Protein content of undifferentiated human induced pluripotent stem cells [1-386 of 7343]

Human induced pluripotent stem cells, reprogrammed from blood mononuclear cells of healthy donors, were grown undifferentiated on Matrigel in mTeSR medium. Whole-cell lysates were digested and measured by label-free data-independent acquisition mass spectrometry. These cells served as the starting point for an endothelial differentiation protocol.

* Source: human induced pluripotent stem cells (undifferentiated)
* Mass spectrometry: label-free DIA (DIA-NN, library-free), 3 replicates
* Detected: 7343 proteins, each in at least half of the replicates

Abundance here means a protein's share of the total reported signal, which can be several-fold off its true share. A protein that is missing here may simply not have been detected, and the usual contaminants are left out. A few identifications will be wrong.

| Rank | Gene | Protein | Amount (%) |
| --- | --- | --- | --- |
| 1 | H4C1 | Histone H4 | 6.7 |
| 2 | POTEF/ACTB/ACTG1/… | POTE ankyrin domain family member F | 2.6 |
| 3 | ACTB/ACTG1 | Actin, cytoplasmic 1 | 1.4 |
| 4 | HNRNPC | Heterogeneous nuclear ribonucleoproteins C1/C2 | 1.4 |
| 5 | GAPDH | Glyceraldehyde-3-phosphate dehydrogenase | 1.3 |
| 6 | H2AC21 | Histone H2A type 2-B | 1.3 |
| 7 | H2AC4/H2AC20/H2AC18/… | Histone H2A type 1-B/E | 1.1 |
| 8 | HNRNPA1 | Heterogeneous nuclear ribonucleoprotein A1 | 1 |
| 9 | H2BC12/H2BC12L/H2BC4 | Histone H2B type 1-K | 0.96 |
| 10 | TUBA4A/TUBA1C | Tubulin alpha-4A chain | 0.86 |
| 11 | NPM1 | Nucleophosmin | 0.79 |
| 12 | TUBB4A/TUBB/TUBB4B/… | Tubulin beta-4A chain | 0.78 |
| 13 | HNRNPA2B1 | Heterogeneous nuclear ribonucleoproteins A2/B1 | 0.75 |
| 14 | TUBB | Tubulin beta chain | 0.74 |
| 15 | HNRNPK | Heterogeneous nuclear ribonucleoprotein K | 0.73 |
| 16 | HNRNPD | Heterogeneous nuclear ribonucleoprotein D0 | 0.6 |
| 17 | SNRPE | Small nuclear ribonucleoprotein E | 0.52 |
| 18 | PPIA | Peptidyl-prolyl cis-trans isomerase A | 0.51 |
| 19 | HSPD1 | 60 kDa heat shock protein, mitochondrial | 0.5 |
| 20 | H1-4/H1-3/H1-2 | Histone H1.4 | 0.5 |
| 21 | PFN1 | Profilin-1 | 0.46 |
| 22 | HSPA8 | Heat shock cognate 71 kDa protein | 0.45 |
| 23 | TUBA1C | Tubulin alpha-1C chain | 0.45 |
| 24 | H2BC20P/H2BC19P | Putative histone H2B type 2-C | 0.44 |
| 25 | SNRPD3 | Small nuclear ribonucleoprotein Sm D3 | 0.44 |
| 26 | ENO1 | Alpha-enolase | 0.41 |
| 27 | H1-5 | Histone H1.5 | 0.41 |
| 28 | H3-7 | Histone H3-7 | 0.38 |
| 29 | HNRNPM | Heterogeneous nuclear ribonucleoprotein M | 0.36 |
| 30 | HNRNPU | Heterogeneous nuclear ribonucleoprotein U | 0.35 |
| 31 | DDX39A/DDX39B | ATP-dependent RNA helicase DDX39A | 0.33 |
| 32 | MATR3 | Matrin-3 | 0.32 |
| 33 | EEF1A1 | Elongation factor 1-alpha 1 | 0.31 |
| 34 | HSP90AB1 | Heat shock protein HSP 90-beta | 0.29 |
| 35 | ILF2 | Interleukin enhancer-binding factor 2 | 0.29 |
| 36 | CTSD | Cathepsin D | 0.29 |
| 37 | RPS9 | Small ribosomal subunit protein uS4 | 0.29 |
| 38 | TPI1 | Triosephosphate isomerase | 0.27 |
| 39 | HNRNPAB | Heterogeneous nuclear ribonucleoprotein A/B | 0.27 |
| 40 | RPL18 | Large ribosomal subunit protein eL18 | 0.27 |
| 41 | HNRNPA0 | Heterogeneous nuclear ribonucleoprotein A0 | 0.26 |
| 42 | HSPE1 | 10 kDa heat shock protein, mitochondrial | 0.26 |
| 43 | BSG | Basigin | 0.26 |
| 44 | HSPA5 | Endoplasmic reticulum chaperone BiP | 0.26 |
| 45 | HSPA9 | Stress-70 protein, mitochondrial | 0.25 |
| 46 | RPS10 | Small ribosomal subunit protein eS10 | 0.25 |
| 47 | PDIA3 | Protein disulfide-isomerase A3 | 0.25 |
| 48 | RPS16 | Small ribosomal subunit protein uS9 | 0.25 |
| 49 | NONO | Non-POU domain-containing octamer-binding protein | 0.25 |
| 50 | RPL14 | Large ribosomal subunit protein eL14 | 0.24 |
| 51 | PGAM2/PGAM1 | Phosphoglycerate mutase 2 | 0.24 |
| 52 | LDHB | L-lactate dehydrogenase B chain | 0.23 |
| 53 | ATP5F1B | ATP synthase F(1) complex subunit beta, mitochondrial | 0.23 |
| 54 | HNRNPDL | Heterogeneous nuclear ribonucleoprotein D-like | 0.23 |
| 55 | RBMX/RBMXL1 | RNA-binding motif protein, X chromosome | 0.23 |
| 56 | PDIA6 | Protein disulfide-isomerase A6 | 0.23 |
| 57 | RPS27A | Ubiquitin-ribosomal protein eS31 fusion protein | 0.23 |
| 58 | NCL | Nucleolin | 0.23 |
| 59 | RPS18 | Small ribosomal subunit protein uS13 | 0.22 |
| 60 | STRBP | Spermatid perinuclear RNA-binding protein | 0.22 |
| 61 | MDH2 | Malate dehydrogenase, mitochondrial | 0.21 |
| 62 | ATP5MF | ATP synthase F(0) complex subunit f, mitochondrial | 0.21 |
| 63 | RPL7 | Large ribosomal subunit protein uL30 | 0.2 |
| 64 | DHX9 | ATP-dependent RNA helicase A | 0.2 |
| 65 | PHB2 | Prohibitin-2 | 0.2 |
| 66 | HNRNPL | Heterogeneous nuclear ribonucleoprotein L | 0.2 |
| 67 | RAN | GTP-binding nuclear protein Ran | 0.2 |
| 68 | DDX39B | Spliceosome RNA helicase DDX39B | 0.19 |
| 69 | SRP14 | Signal recognition particle 14 kDa protein | 0.19 |
| 70 | SERPINH1 | Serpin H1 | 0.18 |
| 71 | TUBB2A/TUBB2B | Tubulin beta-2A chain | 0.18 |
| 72 | RPL23 | Large ribosomal subunit protein uL14 | 0.18 |
| 73 | RCC2 | Protein RCC2 | 0.18 |
| 74 | HNRNPH3 | Heterogeneous nuclear ribonucleoprotein H3 | 0.18 |
| 75 | TRA2B | Transformer-2 protein homolog beta | 0.18 |
| 76 | TRIM28 | Transcription intermediary factor 1-beta | 0.18 |
| 77 | ILF3 | Interleukin enhancer-binding factor 3 | 0.18 |
| 78 | PHGDH | D-3-phosphoglycerate dehydrogenase | 0.18 |
| 79 | GSTP1 | Glutathione S-transferase P | 0.18 |
| 80 | PPIB | Peptidyl-prolyl cis-trans isomerase B | 0.17 |
| 81 | SFPQ | Splicing factor, proline- and glutamine-rich | 0.17 |
| 82 | RPL31 | Large ribosomal subunit protein eL31 | 0.17 |
| 83 | EEF2 | Elongation factor 2 | 0.17 |
| 84 | PGK1 | Phosphoglycerate kinase 1 | 0.17 |
| 85 | PRDX2 | Peroxiredoxin-2 | 0.17 |
| 86 | PTBP1 | Polypyrimidine tract-binding protein 1 | 0.17 |
| 87 | HSP90B1 | Endoplasmin | 0.17 |
| 88 | DDX21 | Nucleolar RNA helicase 2 | 0.16 |
| 89 | RPS8 | Small ribosomal subunit protein eS8 | 0.16 |
| 90 | ALDOA | Fructose-bisphosphate aldolase A | 0.16 |
| 91 | RACK1 | Small ribosomal subunit protein RACK1 | 0.16 |
| 92 | RPL4 | Large ribosomal subunit protein uL4 | 0.15 |
| 93 | LIN28A | Protein lin-28 homolog A | 0.15 |
| 94 | PCBP1 | Poly(rC)-binding protein 1 | 0.15 |
| 95 | RPL10A | Large ribosomal subunit protein uL1 | 0.15 |
| 96 | KPNA2 | Importin subunit alpha-1 | 0.15 |
| 97 | MDH1 | Malate dehydrogenase, cytoplasmic | 0.15 |
| 98 | FLNA | Filamin-A | 0.15 |
| 99 | IGF2BP1 | Insulin-like growth factor 2 mRNA-binding protein 1 | 0.15 |
| 100 | ATP5F1A | ATP synthase F(1) complex subunit alpha, mitochondrial | 0.15 |
| 101 | PRDX3 | Thioredoxin-dependent peroxide reductase, mitochondrial | 0.15 |
| 102 | RPL6 | Large ribosomal subunit protein eL6 | 0.14 |
| 103 | HNRNPF | Heterogeneous nuclear ribonucleoprotein F | 0.14 |
| 104 | SRSF1 | Serine/arginine-rich splicing factor 1 | 0.14 |
| 105 | RPS4X | Small ribosomal subunit protein eS4, X isoform | 0.14 |
| 106 | XRCC5 | X-ray repair cross-complementing protein 5 | 0.14 |
| 107 | HNRNPA3 | Heterogeneous nuclear ribonucleoprotein A3 | 0.14 |
| 108 | XRCC6 | X-ray repair cross-complementing protein 6 | 0.14 |
| 109 | SYNCRIP | Heterogeneous nuclear ribonucleoprotein Q | 0.14 |
| 110 | U2AF2 | Splicing factor U2AF 65 kDa subunit | 0.14 |
| 111 | PKM | Pyruvate kinase PKM | 0.14 |
| 112 | PRDX1 | Peroxiredoxin-1 | 0.14 |
| 113 | ERP29 | Endoplasmic reticulum resident protein 29 | 0.13 |
| 114 | LDHA | L-lactate dehydrogenase A chain | 0.13 |
| 115 | RPL28 | Large ribosomal subunit protein eL28 | 0.13 |
| 116 | CALR | Calreticulin | 0.13 |
| 117 | RPS3 | Small ribosomal subunit protein uS3 | 0.13 |
| 118 | KRT8 | Keratin, type II cytoskeletal 8 | 0.13 |
| 119 | SLC25A3 | Solute carrier family 25 member 3 | 0.13 |
| 120 | DHX15 | ATP-dependent RNA helicase DHX15 | 0.13 |
| 121 | GANAB | Neutral alpha-glucosidase AB | 0.13 |
| 122 | PSIP1 | PC4 and SFRS1-interacting protein | 0.13 |
| 123 | PARP1 | Poly [ADP-ribose] polymerase 1 | 0.13 |
| 124 | DAZAP1 | DAZ-associated protein 1 | 0.13 |
| 125 | MGST1 | Microsomal glutathione S-transferase 1 | 0.13 |
| 126 | RPS6 | Small ribosomal subunit protein eS6 | 0.12 |
| 127 | SLC25A6 | ADP/ATP translocase 3 | 0.12 |
| 128 | RPS24 | Small ribosomal subunit protein eS24 | 0.12 |
| 129 | HNRNPH1 | Heterogeneous nuclear ribonucleoprotein H | 0.12 |
| 130 | PCBP2 | Poly(rC)-binding protein 2 | 0.12 |
| 131 | KPNB1 | Importin subunit beta-1 | 0.12 |
| 132 | SLC2A1 | Solute carrier family 2, facilitated glucose transporter member 1 | 0.12 |
| 133 | PHB1 | Prohibitin 1 | 0.12 |
| 134 | SLC3A2 | Amino acid transporter heavy chain SLC3A2 | 0.12 |
| 135 | CLTCL1/CLTC | Clathrin heavy chain 2 | 0.12 |
| 136 | NAP1L1 | Nucleosome assembly protein 1-like 1 | 0.12 |
| 137 | DNMT3B | DNA (cytosine-5)-methyltransferase 3B | 0.12 |
| 138 | ATP5MG | ATP synthase F(0) complex subunit g, mitochondrial | 0.12 |
| 139 | SRSF9 | Serine/arginine-rich splicing factor 9 | 0.12 |
| 140 | RPL12 | Large ribosomal subunit protein uL11 | 0.12 |
| 141 | MCM5 | DNA replication licensing factor MCM5 | 0.12 |
| 142 | HYOU1 | Hypoxia up-regulated protein 1 | 0.11 |
| 143 | SNRPB | Small nuclear ribonucleoprotein-associated proteins B and B' | 0.11 |
| 144 | RPL5 | Large ribosomal subunit protein uL18 | 0.11 |
| 145 | RPL24 | Large ribosomal subunit protein eL24 | 0.11 |
| 146 | EIF4A3 | Eukaryotic initiation factor 4A-III | 0.11 |
| 147 | RPS2 | Small ribosomal subunit protein uS5 | 0.11 |
| 148 | CFL1 | Cofilin-1 | 0.11 |
| 149 | ALYREF | THO complex subunit 4 | 0.11 |
| 150 | PRPF8 | Pre-mRNA-processing-splicing factor 8 | 0.11 |
| 151 | DDX5 | Probable ATP-dependent RNA helicase DDX5 | 0.11 |
| 152 | SNRNP70 | U1 small nuclear ribonucleoprotein 70 kDa | 0.11 |
| 153 | CBX5 | Chromobox protein homolog 5 | 0.11 |
| 154 | ATP5F1C | ATP synthase F(1) complex subunit gamma, mitochondrial | 0.11 |
| 155 | RPSA | Small ribosomal subunit protein uS2 | 0.11 |
| 156 | DDOST | Dolichyl-diphosphooligosaccharide--protein glycosyltransferase 48 kDa subunit | 0.11 |
| 157 | CCT8 | T-complex protein 1 subunit theta | 0.11 |
| 158 | SLC2A3 | Solute carrier family 2, facilitated glucose transporter member 3 | 0.11 |
| 159 | VIM | Vimentin | 0.11 |
| 160 | RPL9 | Large ribosomal subunit protein uL6 | 0.1 |
| 161 | TOP2A | DNA topoisomerase 2-alpha | 0.1 |
| 162 | TARDBP | TAR DNA-binding protein 43 | 0.1 |
| 163 | NOP56 | Nucleolar protein 56 | 0.1 |
| 164 | HSD17B4 | Peroxisomal multifunctional enzyme type 2 | 0.1 |
| 165 | EEF1G | Elongation factor 1-gamma | 0.1 |
| 166 | RPLP0 | Large ribosomal subunit protein uL10 | 0.1 |
| 167 | VDAC1 | Non-selective voltage-gated ion channel VDAC1 | 0.1 |
| 168 | RPS13 | Small ribosomal subunit protein uS15 | 0.1 |
| 169 | HSP90AB2P | Putative heat shock protein HSP 90-beta 2 | 0.098 |
| 170 | SF3B3 | Splicing factor 3B subunit 3 | 0.098 |
| 171 | SRSF3 | Serine/arginine-rich splicing factor 3 | 0.097 |
| 172 | UGP2 | UTP--glucose-1-phosphate uridylyltransferase | 0.097 |
| 173 | RPL11 | Large ribosomal subunit protein uL5 | 0.097 |
| 174 | PDIA4 | Protein disulfide-isomerase A4 | 0.096 |
| 175 | RPS5 | Small ribosomal subunit protein uS7 | 0.095 |
| 176 | DPYSL3 | Dihydropyrimidinase-related protein 3 | 0.095 |
| 177 | LRRC59 | Leucine-rich repeat-containing protein 59 | 0.095 |
| 178 | ATP1B3 | Sodium/potassium-transporting ATPase subunit beta-3 | 0.095 |
| 179 | P4HB | Protein disulfide-isomerase | 0.095 |
| 180 | RPL13A | Large ribosomal subunit protein uL13 | 0.094 |
| 181 | PRKDC | DNA-dependent protein kinase catalytic subunit | 0.094 |
| 182 | RPL13 | Large ribosomal subunit protein eL13 | 0.093 |
| 183 | DDX17 | Probable ATP-dependent RNA helicase DDX17 | 0.093 |
| 184 | SNRPD2 | Small nuclear ribonucleoprotein Sm D2 | 0.093 |
| 185 | GOT2 | Aspartate aminotransferase, mitochondrial | 0.092 |
| 186 | RPS19 | Small ribosomal subunit protein eS19 | 0.092 |
| 187 | RPL7A | Large ribosomal subunit protein eL8 | 0.091 |
| 188 | SLC25A5 | ADP/ATP translocase 2 | 0.091 |
| 189 | TUBA4B | Tubulin-like protein alpha-4B | 0.091 |
| 190 | TUFM | Elongation factor Tu, mitochondrial | 0.09 |
| 191 | STIP1 | Stress-induced-phosphoprotein 1 | 0.09 |
| 192 | HDAC2 | Histone deacetylase 2 | 0.089 |
| 193 | RPL30 | Large ribosomal subunit protein eL30 | 0.089 |
| 194 | GPI | Glucose-6-phosphate isomerase | 0.088 |
| 195 | SUPT16H | FACT complex subunit SPT16 | 0.087 |
| 196 | PABPN1 | Polyadenylate-binding protein 2 | 0.087 |
| 197 | HSP90AA1 | Heat shock protein HSP 90-alpha | 0.087 |
| 198 | SSB | Lupus La protein | 0.086 |
| 199 | SF1 | Splicing factor 1 | 0.086 |
| 200 | H2AZ1/H2AZ2 | Histone H2A.Z | 0.086 |
| 201 | SNRPGP15 | Putative small nuclear ribonucleoprotein G-like protein 15 | 0.086 |
| 202 | EIF5A | Eukaryotic translation initiation factor 5A-1 | 0.085 |
| 203 | RPS23 | Small ribosomal subunit protein uS12 | 0.085 |
| 204 | HNRNPR | Heterogeneous nuclear ribonucleoprotein R | 0.085 |
| 205 | VCP | Transitional endoplasmic reticulum ATPase | 0.085 |
| 206 | FUS | RNA-binding protein FUS | 0.085 |
| 207 | SUB1 | Activated RNA polymerase II transcriptional coactivator p15 | 0.085 |
| 208 | KHSRP | Far upstream element-binding protein 2 | 0.085 |
| 209 | TOP1 | DNA topoisomerase 1 | 0.084 |
| 210 | RPL27A | Large ribosomal subunit protein uL15 | 0.084 |
| 211 | TKT | Transketolase | 0.084 |
| 212 | RAB7A | Ras-related protein Rab-7a | 0.083 |
| 213 | CCT3 | T-complex protein 1 subunit gamma | 0.083 |
| 214 | RPS3A | Small ribosomal subunit protein eS1 | 0.082 |
| 215 | ADAR | Double-stranded RNA-specific adenosine deaminase | 0.082 |
| 216 | HSPA4 | Heat shock 70 kDa protein 4 | 0.08 |
| 217 | RSL1D1 | Ribosomal L1 domain-containing protein 1 | 0.08 |
| 218 | USP9X | Ubiquitin carboxyl-terminal hydrolase 9X | 0.079 |
| 219 | H1-0 | Histone H1.0 | 0.079 |
| 220 | VDAC2 | Non-selective voltage-gated ion channel VDAC2 | 0.078 |
| 221 | ATP5PO | ATP synthase peripheral stalk subunit OSCP, mitochondrial | 0.078 |
| 222 | RPS26 | Small ribosomal subunit protein eS26 | 0.077 |
| 223 | PSAT1 | Phosphoserine aminotransferase | 0.077 |
| 224 | RPL18A | Large ribosomal subunit protein eL20 | 0.077 |
| 225 | MYH9 | Myosin-9 | 0.076 |
| 226 | RPS11 | Small ribosomal subunit protein uS17 | 0.076 |
| 227 | H1-3 | Histone H1.3 | 0.076 |
| 228 | SSBP1 | Single-stranded DNA-binding protein, mitochondrial | 0.074 |
| 229 | CTSC | Dipeptidyl peptidase 1 | 0.074 |
| 230 | C1QBP | Complement component 1 Q subcomponent-binding protein, mitochondrial | 0.074 |
| 231 | PRCP | Lysosomal Pro-X carboxypeptidase | 0.074 |
| 232 | RPL26/RPL26L1 | Large ribosomal subunit protein uL24 | 0.074 |
| 233 | PEBP1 | Phosphatidylethanolamine-binding protein 1 | 0.073 |
| 234 | CLTC | Clathrin heavy chain 1 | 0.073 |
| 235 | MFGE8 | Lactadherin | 0.072 |
| 236 | PAICS | Bifunctional phosphoribosylaminoimidazole carboxylase/phosphoribosylaminoimidazole succinocarboxamide synthetase | 0.07 |
| 237 | FASN | Fatty acid synthase | 0.07 |
| 238 | TECR | Very-long-chain enoyl-CoA reductase | 0.069 |
| 239 | RAB1A/RAB1B | Ras-related protein Rab-1A | 0.068 |
| 240 | SRSF7 | Serine/arginine-rich splicing factor 7 | 0.068 |
| 241 | RBM39 | RNA-binding protein 39 | 0.068 |
| 242 | RPS28 | Small ribosomal subunit protein eS28 | 0.067 |
| 243 | TPM3 | Tropomyosin alpha-3 chain | 0.067 |
| 244 | NUDT21 | Cleavage and polyadenylation specificity factor subunit 5 | 0.067 |
| 245 | CKB | Creatine kinase B-type | 0.067 |
| 246 | PGAM1 | Phosphoglycerate mutase 1 | 0.067 |
| 247 | MCM7 | DNA replication licensing factor MCM7 | 0.066 |
| 248 | RPL3 | Large ribosomal subunit protein uL3 | 0.066 |
| 249 | SLIRP | SRA stem-loop-interacting RNA-binding protein, mitochondrial | 0.066 |
| 250 | CANX | Calnexin | 0.066 |
| 251 | RALY | RNA-binding protein Raly | 0.066 |
| 252 | FBL | rRNA 2'-O-methyltransferase fibrillarin | 0.065 |
| 253 | CAND1 | Cullin-associated NEDD8-dissociated protein 1 | 0.064 |
| 254 | SNU13 | NHP2-like protein 1 | 0.064 |
| 255 | CCAR2 | Cell cycle and apoptosis regulator protein 2 | 0.064 |
| 256 | HSPA1L | Heat shock 70 kDa protein 1-like | 0.064 |
| 257 | TPM1 | Tropomyosin alpha-1 chain | 0.064 |
| 258 | L1TD1 | LINE-1 type transposase domain-containing protein 1 | 0.064 |
| 259 | CAPZA1 | F-actin-capping protein subunit alpha-1 | 0.063 |
| 260 | CCT4 | T-complex protein 1 subunit delta | 0.063 |
| 261 | SET | Protein SET | 0.063 |
| 262 | CCT6A | T-complex protein 1 subunit zeta | 0.062 |
| 263 | EIF3A | Eukaryotic translation initiation factor 3 subunit A | 0.062 |
| 264 | FKBP10 | Peptidyl-prolyl cis-trans isomerase FKBP10 | 0.062 |
| 265 | IGF2BP3 | Insulin-like growth factor 2 mRNA-binding protein 3 | 0.062 |
| 266 | RAB11B | Ras-related protein Rab-11B | 0.062 |
| 267 | FUBP1 | Far upstream element-binding protein 1 | 0.061 |
| 268 | RPL19 | Large ribosomal subunit protein eL19 | 0.061 |
| 269 | IMPDH2 | Inosine-5'-monophosphate dehydrogenase 2 | 0.061 |
| 270 | VCL | Vinculin | 0.061 |
| 271 | MYH10 | Myosin-10 | 0.06 |
| 272 | CLDN3/CLDN6 | Claudin-3 | 0.059 |
| 273 | MCM3 | DNA replication licensing factor MCM3 | 0.059 |
| 274 | SF3B1 | Splicing factor 3B subunit 1 | 0.059 |
| 275 | LMNB1 | Lamin-B1 | 0.059 |
| 276 | MYBBP1A | Myb-binding protein 1A | 0.059 |
| 277 | NOLC1 | Nucleolar and coiled-body phosphoprotein 1 | 0.059 |
| 278 | PRPF19 | Pre-mRNA-processing factor 19 | 0.059 |
| 279 | PTGES3 | Prostaglandin E synthase 3 | 0.059 |
| 280 | DLD | Dihydrolipoyl dehydrogenase, mitochondrial | 0.059 |
| 281 | SLC1A5 | Neutral amino acid transporter B(0) | 0.058 |
| 282 | RPN1 | Dolichyl-diphosphooligosaccharide--protein glycosyltransferase subunit 1 | 0.058 |
| 283 | RPL15 | Large ribosomal subunit protein eL15 | 0.058 |
| 284 | PPP1CC/PPP1CA/PPP1CB | Serine/threonine-protein phosphatase PP1-gamma catalytic subunit | 0.058 |
| 285 | MT-CO2 | Cytochrome c oxidase subunit 2 | 0.058 |
| 286 | HADHA | Trifunctional enzyme subunit alpha, mitochondrial | 0.058 |
| 287 | RRS1 | Ribosome biogenesis regulatory protein homolog | 0.058 |
| 288 | RPL37A | Large ribosomal subunit protein eL43 | 0.058 |
| 289 | ACTG1 | Actin, cytoplasmic 2 | 0.058 |
| 290 | CHD3/CHD4 | Chromodomain-helicase-DNA-binding protein 3 | 0.057 |
| 291 | TRAP1 | Heat shock protein 75 kDa, mitochondrial | 0.057 |
| 292 | LRPPRC | Leucine-rich PPR motif-containing protein, mitochondrial | 0.057 |
| 293 | PA2G4 | Proliferation-associated protein 2G4 | 0.056 |
| 294 | APRT | Adenine phosphoribosyltransferase | 0.056 |
| 295 | DDX18 | ATP-dependent RNA helicase DDX18 | 0.056 |
| 296 | BLMH | Bleomycin hydrolase | 0.056 |
| 297 | EIF4A1 | Eukaryotic initiation factor 4A-I | 0.056 |
| 298 | RPF2 | Ribosome production factor 2 homolog | 0.056 |
| 299 | RUVBL2 | RuvB-like 2 | 0.055 |
| 300 | MIF | Macrophage migration inhibitory factor | 0.055 |
| 301 | PDHA1 | Pyruvate dehydrogenase E1 component subunit alpha, somatic form, mitochondrial | 0.055 |
| 302 | SNRPA1 | U2 small nuclear ribonucleoprotein A' | 0.055 |
| 303 | CSE1L | Exportin-2 | 0.055 |
| 304 | RPS7 | Small ribosomal subunit protein eS7 | 0.055 |
| 305 | UBA1 | Ubiquitin-like modifier-activating enzyme 1 | 0.055 |
| 306 | LPCAT1 | Lysophosphatidylcholine acyltransferase 1 | 0.055 |
| 307 | ISYNA1 | Inositol-3-phosphate synthase 1 | 0.054 |
| 308 | CNN2 | Calponin-2 | 0.054 |
| 309 | NOP58 | Nucleolar protein 58 | 0.054 |
| 310 | CCT7 | T-complex protein 1 subunit eta | 0.053 |
| 311 | CENPV | Centromere protein V | 0.053 |
| 312 | RUVBL1 | RuvB-like 1 | 0.053 |
| 313 | RCC1 | Regulator of chromosome condensation | 0.052 |
| 314 | NACA | Nascent polypeptide-associated complex subunit alpha, muscle-specific form | 0.052 |
| 315 | SHMT2 | Serine hydroxymethyltransferase, mitochondrial | 0.052 |
| 316 | ATP1A1 | Sodium/potassium-transporting ATPase subunit alpha-1 | 0.052 |
| 317 | DEK | Protein DEK | 0.051 |
| 318 | NPM3 | Nucleoplasmin-3 | 0.051 |
| 319 | CLIC1 | Chloride intracellular channel protein 1 | 0.051 |
| 320 | CYC1 | Cytochrome c1, heme protein, mitochondrial | 0.05 |
| 321 | TXN | Thioredoxin | 0.05 |
| 322 | MACROH2A1 | Core histone macro-H2A.1 | 0.05 |
| 323 | RAP1B/RAP1A | Ras-related protein Rap-1b | 0.05 |
| 324 | GNAI2 | Guanine nucleotide-binding protein G(i) subunit alpha-2 | 0.05 |
| 325 | RPS15A | Small ribosomal subunit protein uS8 | 0.05 |
| 326 | EFTUD2 | 116 kDa U5 small nuclear ribonucleoprotein component | 0.05 |
| 327 | PPP2R1A | Serine/threonine-protein phosphatase 2A 65 kDa regulatory subunit A alpha isoform | 0.049 |
| 328 | NOP2 | 28S rRNA (cytosine(4447)-C(5))-methyltransferase | 0.049 |
| 329 | SSR4 | Translocon-associated protein subunit delta | 0.049 |
| 330 | PSMC6 | 26S proteasome regulatory subunit 10B | 0.049 |
| 331 | F11R | Junctional adhesion molecule A | 0.049 |
| 332 | G3BP1 | Ras GTPase-activating protein-binding protein 1 | 0.049 |
| 333 | RPS12 | Small ribosomal subunit protein eS12 | 0.049 |
| 334 | ASNS | Asparagine synthetase [glutamine-hydrolyzing] | 0.049 |
| 335 | CAP1 | Adenylyl cyclase-associated protein 1 | 0.049 |
| 336 | RPL36 | Large ribosomal subunit protein eL36 | 0.049 |
| 337 | HEATR1 | HEAT repeat-containing protein 1 | 0.048 |
| 338 | RPL32 | Large ribosomal subunit protein eL32 | 0.048 |
| 339 | CCT2 | T-complex protein 1 subunit beta | 0.048 |
| 340 | SAP18 | Histone deacetylase complex subunit SAP18 | 0.048 |
| 341 | TARS1 | Threonine--tRNA ligase 1, cytoplasmic | 0.048 |
| 342 | EIF1AY/EIF1AX | Eukaryotic translation initiation factor 1A, Y-chromosomal | 0.048 |
| 343 | MCM6 | DNA replication licensing factor MCM6 | 0.048 |
| 344 | CCT5 | T-complex protein 1 subunit epsilon | 0.048 |
| 345 | CTNNA1 | Catenin alpha-1 | 0.048 |
| 346 | IDH1 | Isocitrate dehydrogenase [NADP] cytoplasmic | 0.047 |
| 347 | SMARCA5 | SWI/SNF-related matrix-associated actin-dependent regulator of chromatin subfamily A member 5 | 0.047 |
| 348 | TCP1 | T-complex protein 1 subunit alpha | 0.047 |
| 349 | TOMM40 | Mitochondrial import receptor subunit TOM40 homolog | 0.047 |
| 350 | MCM2 | DNA replication licensing factor MCM2 | 0.047 |
| 351 | SURF4 | Surfeit locus protein 4 | 0.047 |
| 352 | RPS17 | Small ribosomal subunit protein eS17 | 0.047 |
| 353 | GTF2I | General transcription factor II-I | 0.047 |
| 354 | SFXN1 | Sideroflexin-1 | 0.047 |
| 355 | NAT10 | RNA cytidine acetyltransferase | 0.047 |
| 356 | PRPF40A | Pre-mRNA-processing factor 40 homolog A | 0.046 |
| 357 | TXNDC5 | Thioredoxin domain-containing protein 5 | 0.046 |
| 358 | CAD | Multifunctional protein CAD | 0.046 |
| 359 | DPPA4 | Developmental pluripotency-associated protein 4 | 0.046 |
| 360 | KRT18 | Keratin, type I cytoskeletal 18 | 0.046 |
| 361 | MGST3 | Glutathione S-transferase 3, mitochondrial | 0.046 |
| 362 | FDFT1 | Squalene synthase | 0.046 |
| 363 | MARS1 | Methionine--tRNA ligase, cytoplasmic | 0.046 |
| 364 | PRMT1 | Protein arginine N-methyltransferase 1 | 0.045 |
| 365 | RPL23A | Large ribosomal subunit protein uL23 | 0.045 |
| 366 | RARS1 | Arginine--tRNA ligase, cytoplasmic | 0.045 |
| 367 | MTHFD1 | C-1-tetrahydrofolate synthase, cytoplasmic | 0.045 |
| 368 | NME1 | Nucleoside diphosphate kinase A | 0.045 |
| 369 | RPL17 | Large ribosomal subunit protein uL22 | 0.045 |
| 370 | CDC42 | Cell division control protein 42 homolog | 0.045 |
| 371 | PSPC1 | Paraspeckle component 1 | 0.045 |
| 372 | TPR | Nucleoprotein TPR | 0.045 |
| 373 | RAB35 | Ras-related protein Rab-35 | 0.045 |
| 374 | SLC25A4/SLC25A6 | ADP/ATP translocase 1 | 0.045 |
| 375 | DNMT3A | DNA (cytosine-5)-methyltransferase 3A | 0.045 |
| 376 | OAT | Ornithine aminotransferase, mitochondrial | 0.045 |
| 377 | HSD17B12 | Very-long-chain 3-oxoacyl-CoA reductase | 0.045 |
| 378 | ANXA2 | Annexin A2 | 0.044 |
| 379 | SNRPD1 | Small nuclear ribonucleoprotein Sm D1 | 0.044 |
| 380 | ST13 | Hsc70-interacting protein | 0.044 |
| 381 | HNRNPUL1 | Heterogeneous nuclear ribonucleoprotein U-like protein 1 | 0.044 |
| 382 | CNN3 | Calponin-3 | 0.043 |
| 383 | DUT | Deoxyuridine 5'-triphosphate nucleotidohydrolase, mitochondrial | 0.043 |
| 384 | TRA2A | Transformer-2 protein homolog alpha | 0.043 |
| 385 | TALDO1 | Transaldolase | 0.043 |
| 386 | DDX6 | Probable ATP-dependent RNA helicase DDX6 | 0.043 |

Core histones, heterogeneous nuclear ribonucleoproteins and small nuclear ribonucleoproteins of the spliceosome rank among the most abundant proteins. This fits a rapidly dividing pluripotent cell with a large nucleus and active RNA processing.